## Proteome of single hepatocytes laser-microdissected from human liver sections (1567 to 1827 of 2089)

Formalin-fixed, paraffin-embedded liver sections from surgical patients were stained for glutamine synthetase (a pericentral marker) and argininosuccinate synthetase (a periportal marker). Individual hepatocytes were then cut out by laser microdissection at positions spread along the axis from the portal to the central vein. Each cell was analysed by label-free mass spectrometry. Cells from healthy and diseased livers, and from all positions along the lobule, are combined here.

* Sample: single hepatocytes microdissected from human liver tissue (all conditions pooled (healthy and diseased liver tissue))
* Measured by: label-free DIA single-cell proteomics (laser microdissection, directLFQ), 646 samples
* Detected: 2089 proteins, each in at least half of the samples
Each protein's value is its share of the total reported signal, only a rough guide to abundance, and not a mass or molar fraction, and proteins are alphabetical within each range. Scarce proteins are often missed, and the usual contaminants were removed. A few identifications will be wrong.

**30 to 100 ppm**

| Gene | Description |
| --- | --- |
| AASDHPPT | L-aminoadipate-semialdehyde dehydrogenase-phosphopantetheinyl transferase |
| ABCC2 | ATP-binding cassette sub-family C member 2 |
| ACAD10 | Acyl-CoA dehydrogenase family member 10 |
| ACOT12 | Acetyl-coenzyme A thioesterase |
| ACOT4 | Peroxisomal succinyl-coenzyme A thioesterase |
| ACOT9 | Acyl-coenzyme A thioesterase 9, mitochondrial |
| ADI1 | Acireductone dioxygenase |
| ADSS2 | Adenylosuccinate synthetase isozyme 2 |
| AGMO | Alkylglycerol monooxygenase |
| ALYREF | THO complex subunit 4 |
| ANXA9 | Annexin A9 |
| AP1G1 | AP-1 complex subunit gamma-1 |
| ARFGAP2 | ADP-ribosylation factor GTPase-activating protein 2 |
| ARHGEF10L | Rho guanine nucleotide exchange factor 10-like protein |
| ATP13A1 | Endoplasmic reticulum transmembrane helix translocase |
| ATP5PF | ATP synthase peripheral stalk subunit F6, mitochondrial |
| ATPAF2 | ATP synthase mitochondrial F1 complex assembly factor 2 |
| BCAS2 | Pre-mRNA-splicing factor SPF27 |
| BCL2L13 | Bcl-2-like protein 13 |
| C1S | Complement C1s subcomponent |
| CAB39 | Calcium-binding protein 39 |
| CAPN2 | Calpain-2 catalytic subunit |
| CCAR1 | Cell division cycle and apoptosis regulator protein 1 |
| CDH1 | Cadherin-1 |
| CDH2 | Cadherin-2 |
| CEACAM1 | Cell adhesion molecule CEACAM1 |
| CENPV | Centromere protein V |
| CGNL1 | Cingulin-like protein 1 |
| CHD4 | Chromodomain-helicase-DNA-binding protein 4 |
| CHID1 | Chitinase domain-containing protein 1 |
| CLPTM1 | Putative lipid scramblase CLPTM1 |
| COQ3 | Ubiquinone biosynthesis O-methyltransferase, mitochondrial |
| COQ6 | Ubiquinone biosynthesis monooxygenase COQ6, mitochondrial |
| CORO1C | Coronin-1C |
| COX7A2L | Cytochrome c oxidase subunit 7A2-like, mitochondrial |
| CSDE1 | Cold shock domain-containing protein E1 |
| CSK | Tyrosine-protein kinase CSK |
| CTPS2 | CTP synthase 2 |
| CTSH | Pro-cathepsin H |
| CYP2B6 | Cytochrome P450 2B6 |
| CYP2C18 | Cytochrome P450 2C18 |
| CYP3A5 | Cytochrome P450 3A5 |
| DAP3 | Small ribosomal subunit protein mS29 |
| DCTN3 | Dynactin subunit 3 |
| DDX18 | ATP-dependent RNA helicase DDX18 |
| DDX19A/DDX19B | ATP-dependent RNA helicase DDX19A |
| DKC1 | H/ACA ribonucleoprotein complex subunit DKC1 |
| DLG1 | Disks large homolog 1 |
| DMAC2L | ATP synthase subunit s, mitochondrial |
| DNAJC8 | DnaJ homolog subfamily C member 8 |
| DPM1 | Dolichol-phosphate mannosyltransferase subunit 1 |
| DPP4 | Dipeptidyl peptidase 4 |
| DPP9 | Dipeptidyl peptidase 9 |
| DRG1 | Developmentally-regulated GTP-binding protein 1 |
| ECM1 | Extracellular matrix protein 1 |
| ECPAS | Proteasome adapter and scaffold protein ECM29 |
| EEF1E1 | Eukaryotic translation elongation factor 1 epsilon-1 |
| EHD4 | EH domain-containing protein 4 |
| EIF1AY/EIF1AX | Eukaryotic translation initiation factor 1A, Y-chromosomal |
| EIF2AK2 | Interferon-induced, double-stranded RNA-activated protein kinase |
| EIF2B3 | Translation initiation factor eIF2B subunit gamma |
| EIF2B4 | Translation initiation factor eIF2B subunit delta |
| EIF3I | Eukaryotic translation initiation factor 3 subunit I |
| EIF5B | Eukaryotic translation initiation factor 5B |
| ENDOG | Endonuclease G, mitochondrial |
| ERC1 | ELKS/Rab6-interacting/CAST family member 1 |
| F2 | Prothrombin |
| FAM162A | Protein FAM162A |
| FARP1 | FERM, ARHGEF and pleckstrin domain-containing protein 1 |
| FDFT1 | Squalene synthase |
| FGL1 | Fibrinogen-like protein 1 |
| FXN | Frataxin, mitochondrial |
| GHDC | GH3 domain-containing protein |
| GLB1 | Beta-galactosidase |
| GLG1 | Golgi apparatus protein 1 |
| GLUL | Glutamine synthetase |
| GNA11 | Guanine nucleotide-binding protein subunit alpha-11 |
| GPS1 | COP9 signalosome complex subunit 1 |
| GSS | Glutathione synthetase |
| HDHD2 | Haloacid dehalogenase-like hydrolase domain-containing protein 2 |
| HECTD1 | E3 ubiquitin-protein ligase HECTD1 |
| HPCAL1/HPCA | Hippocalcin-like protein 1 |
| HPRT1 | Hypoxanthine-guanine phosphoribosyltransferase |
| IPO7 | Importin-7 |
| IQGAP1 | Ras GTPase-activating-like protein IQGAP1 |
| ITPRID2 | Protein ITPRID2 |
| JCHAIN | Immunoglobulin J chain |
| KNG1 | Kininogen-1 |
| KPNA1 | Importin subunit alpha-5 |
| KYAT3 | Kynurenine--oxoglutarate transaminase 3 |
| LACTB2 | Endoribonuclease LACTB2 |
| LBR | Delta(14)-sterol reductase LBR |
| LDHB | L-lactate dehydrogenase B chain |
| LETMD1 | LETM1 domain-containing protein 1 |
| LLGL2 | LLGL scribble cell polarity complex component 2 |
| LRBA | Lipopolysaccharide-responsive and beige-like anchor protein |
| LRRC40 | Leucine-rich repeat-containing protein 40 |
| MACF1 | Microtubule-actin cross-linking factor 1, isoforms 1/2/3/4/5 |
| MAP7 | Ensconsin |
| MESD | LRP chaperone MESD |
| MGAT1 | Alpha-1,3-mannosyl-glycoprotein 2-beta-N-acetylglucosaminyltransferase |
| MGLL | Monoglyceride lipase |
| MPDZ | Multiple PDZ domain protein |
| MPI | Mannose-6-phosphate isomerase |
| MRI1 | Methylthioribose-1-phosphate isomerase |
| MRPL49 | Large ribosomal subunit protein mL49 |
| MRPS23 | Small ribosomal subunit protein mS23 |
| MRPS28 | Small ribosomal subunit protein bS1m |
| MTCH1 | Mitochondrial carrier homolog 1 |
| MTREX | Exosome RNA helicase MTR4 |
| MTX1 | Metaxin-1 |
| MYBBP1A | Myb-binding protein 1A |
| NAT10 | RNA cytidine acetyltransferase |
| NCOA4 | Nuclear receptor coactivator 4 |
| NDUFS5 | NADH dehydrogenase [ubiquinone] iron-sulfur protein 5 |
| NDUFS6 | NADH dehydrogenase [ubiquinone] iron-sulfur protein 6, mitochondrial |
| NDUFS7 | NADH dehydrogenase [ubiquinone] iron-sulfur protein 7, mitochondrial |
| NEK9 | Serine/threonine-protein kinase Nek9 |
| NFIA | Nuclear factor 1 A-type |
| NFS1 | Cysteine desulfurase |
| NHERF2 | Na(+)/H(+) exchange regulatory cofactor NHE-RF2 |
| NHLRC2 | NHL repeat-containing protein 2 |
| NIPSNAP1 | Protein NipSnap homolog 1 |
| NMNAT1 | Nicotinamide/nicotinic acid mononucleotide adenylyltransferase 1 |
| NMT1 | Glycylpeptide N-tetradecanoyltransferase 1 |
| NOP2 | 28S rRNA (cytosine(4447)-C(5))-methyltransferase |
| NSUN2 | RNA cytosine C(5)-methyltransferase NSUN2 |
| NUCKS1 | Nuclear ubiquitous casein and cyclin-dependent kinase substrate 1 |
| NUDT6 | Nucleoside diphosphate-linked moiety X motif 6 |
| ODAD3 | Outer dynein arm-docking complex subunit 3 |
| OTULIN | Ubiquitin thioesterase otulin |
| OXSM | 3-oxoacyl-[acyl-carrier-protein] synthase, mitochondrial |
| PACSIN2 | Protein kinase C and casein kinase substrate in neurons protein 2 |
| PALS2 | Protein PALS2 |
| PARVA | Alpha-parvin |
| PCYT1A | Choline-phosphate cytidylyltransferase A |
| PDCD10 | Programmed cell death protein 10 |
| PDHX | Pyruvate dehydrogenase protein X component, mitochondrial |
| PDXDC1 | Pyridoxal-dependent decarboxylase domain-containing protein 1 |
| PEPD | Xaa-Pro dipeptidase |
| PFDN2 | Prefoldin subunit 2 |
| PFDN6 | Prefoldin subunit 6 |
| PHYKPL | 5-phosphohydroxy-L-lysine phospho-lyase |
| PICALM | Phosphatidylinositol-binding clathrin assembly protein |
| PKM | Pyruvate kinase PKM |
| PLAA | Phospholipase A-2-activating protein |
| PLD3 | 5'-3' exonuclease PLD3 |
| PLS1 | Plastin-1 |
| PNPLA6 | Patatin-like phospholipase domain-containing protein 6 |
| POLR2B | DNA-directed RNA polymerase II subunit RPB2 |
| PPCS | Phosphopantothenate--cysteine ligase |
| PPID | Peptidyl-prolyl cis-trans isomerase D |
| PPP1CC | Serine/threonine-protein phosphatase PP1-gamma catalytic subunit |
| PPP2R2A | Serine/threonine-protein phosphatase 2A 55 kDa regulatory subunit B alpha isoform |
| PPP4C | Serine/threonine-protein phosphatase 4 catalytic subunit |
| PRELP | Prolargin |
| PRPS2 | Ribose-phosphate pyrophosphokinase 2 |
| PRR4 | Proline-rich protein 4 |
| PSMB9 | Proteasome subunit beta type-9 |
| PSPC1 | Paraspeckle component 1 |
| PTER | N-acetyltaurine hydrolase |
| PTGR3 | Prostaglandin reductase 3 |
| PTPA | Serine/threonine-protein phosphatase 2A activator |
| PTRHD1 | Putative peptidyl-tRNA hydrolase PTRHD1 |
| PUF60 | Poly(U)-binding-splicing factor PUF60 |
| RABGGTB | Geranylgeranyl transferase type-2 subunit beta |
| RABL3 | Rab-like protein 3 |
| RAD50 | DNA repair protein RAD50 |
| RANGAP1 | Ran GTPase-activating protein 1 |
| RBM25 | RNA-binding protein 25 |
| RBM39 | RNA-binding protein 39 |
| RBM4 | RNA-binding protein 4 |
| RDH5 | Retinol dehydrogenase 5 |
| RNF213 | E3 ubiquitin-protein ligase RNF213 |
| ROCK1 | Rho-associated protein kinase 1 |
| RPL21 | Large ribosomal subunit protein eL21 |
| RPRD1B | Regulation of nuclear pre-mRNA domain-containing protein 1B |
| S100A13 | Protein S100-A13 |
| SAFB | Scaffold attachment factor B1 |
| SAMHD1 | Deoxynucleoside triphosphate triphosphohydrolase SAMHD1 |
| SCFD1 | Sec1 family domain-containing protein 1 |
| SCYL1 | N-terminal kinase-like protein |
| SEC14L4 | SEC14-like protein 4 |
| SERPINA12 | Serpin A12 |
| SERPINF1 | Pigment epithelium-derived factor |
| SERPINF2 | Alpha-2-antiplasmin |
| SIRT3 | NAD-dependent protein deacetylase sirtuin-3, mitochondrial |
| SLC25A15 | Mitochondrial ornithine transporter 1 |
| SLC25A42 | Mitochondrial coenzyme A transporter SLC25A42 |
| SLC30A1 | Proton-coupled zinc antiporter SLC30A1 |
| SNW1 | SNW domain-containing protein 1 |
| SON | Protein SON |
| SSRP1 | FACT complex subunit SSRP1 |
| STIM1 | Stromal interaction molecule 1 |
| SUGCT | Succinyl-CoA:glutarate CoA-transferase |
| SYNE2 | Nesprin-2 |
| TAPT1 | Transmembrane anterior posterior transformation protein 1 homolog |
| TAT | Tyrosine aminotransferase |
| TBC1D17 | TBC1 domain family member 17 |
| TBCB | Tubulin-folding cofactor B |
| TCEA3 | Transcription elongation factor A protein 3 |
| TFRC | Transferrin receptor protein 1 |
| TLCD4 | TLC domain-containing protein 4 |
| TM9SF2 | Transmembrane 9 superfamily member 2 |
| TMOD3 | Tropomodulin-3 |
| TMX2 | Thioredoxin-related transmembrane protein 2 |
| TNC | Tenascin |
| TNS1 | Tensin-1 |
| TPD52 | Tumor protein D52 |
| TPD52L2 | Tumor protein D54 |
| TTR | Transthyretin |
| TWF1 | Twinfilin-1 |
| UBA6 | Ubiquitin-like modifier-activating enzyme 6 |
| UBE2NL | Putative ubiquitin-conjugating enzyme E2 N-like |
| UBXN4 | UBX domain-containing protein 4 |
| UFD1 | Ubiquitin recognition factor in ER-associated degradation protein 1 |
| UFSP2 | Ufm1-specific protease 2 |
| UGT2A3 | UDP-glucuronosyltransferase 2A3 |
| USP15 | Ubiquitin carboxyl-terminal hydrolase 15 |
| USP47 | Ubiquitin carboxyl-terminal hydrolase 47 |
| VPS26B | Vacuolar protein sorting-associated protein 26B |
| XPO7 | Exportin-7 |
| ZG16B | Pancreatic adenocarcinoma up-regulated factor |
| ZNF207 | BUB3-interacting and GLEBS motif-containing protein ZNF207 |
| ZYX | Zyxin |

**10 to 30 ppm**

| Gene | Description |
| --- | --- |
| AAMDC | Mth938 domain-containing protein |
| ARMT1 | Damage-control phosphatase ARMT1 |
| ATP6V1H | V-type proton ATPase subunit H |
| BAG6 | Large proline-rich protein BAG6 |
| CLMN | Calmin |
| CLPTM1L | Lipid scramblase CLPTM1L |
| DNAJC11 | DnaJ homolog subfamily C member 11 |
| EFHD2 | EF-hand domain-containing protein D2 |
| ESRP2 | Epithelial splicing regulatory protein 2 |
| F5 | Coagulation factor V |
| GAPVD1 | GTPase-activating protein and VPS9 domain-containing protein 1 |
| HEBP2 | Heme-binding protein 2 |
| IGHM | Immunoglobulin heavy constant mu |
| ISCA2 | Iron-sulfur cluster assembly 2 homolog, mitochondrial |
| LARP1 | La-related protein 1 |
| LGALS1 | Galectin-1 |
| LRRFIP1 | Leucine-rich repeat flightless-interacting protein 1 |
| MAN2A1 | Alpha-mannosidase 2 |
| MOCOS | Molybdenum cofactor sulfurase |
| NAAA | N-acylethanolamine-hydrolyzing acid amidase |
| OGFR | Opioid growth factor receptor |
| PRPSAP1 | Phosphoribosyl pyrophosphate synthase-associated protein 1 |
| RAB35 | Ras-related protein Rab-35 |
| RBBP4 | Histone-binding protein RBBP4 |
| RDH14 | Retinol dehydrogenase 14 |
| RGN | Regucalcin |
| RPL18A | Large ribosomal subunit protein eL20 |
| SH3GL1 | Endophilin-A2 |
| SLC22A7 | Solute carrier family 22 member 7 |
| SUMF2 | Inactive C-alpha-formylglycine-generating enzyme 2 |
| SUPT16H | FACT complex subunit SPT16 |
| TIPRL | TIP41-like protein |
| TMEM245 | Transmembrane protein 245 |
| TOM1L1 | TOM1-like protein 1 |
| UBA7 | Ubiquitin-like modifier-activating enzyme 7 |
| ZNF326 | DBIRD complex subunit ZNF326 |